# FAM40B (Family with sequence similarity 40, member B), Homo sapiens

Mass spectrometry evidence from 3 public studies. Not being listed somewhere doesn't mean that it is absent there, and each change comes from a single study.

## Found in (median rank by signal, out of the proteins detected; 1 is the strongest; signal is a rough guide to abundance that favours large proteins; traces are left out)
* MAST109 cells  no. 5400 of 8700 (1 study)
* Mast97 cells  no. 5500 of 8700 (1 study)
* KCNR cells  no. 5600 of 8700 (1 study)
* SH-SY5Y cells  no. 5600 of 8700 (1 study)
* prefrontal cortex  no. 6000 of 8500 (1 study)

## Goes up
* human gingival fibroblasts cultured in vitro | HSV-1 infection 36 h vs 0 h | 1.9x (n=3)
* human gingival fibroblasts cultured in vitro | HSV-1 infection 48 h vs 0 h | 2.1x (n=3)
* human gingival fibroblasts cultured in vitro | HSV-1 infection 72 h vs 0 h | 1.9x (n=3)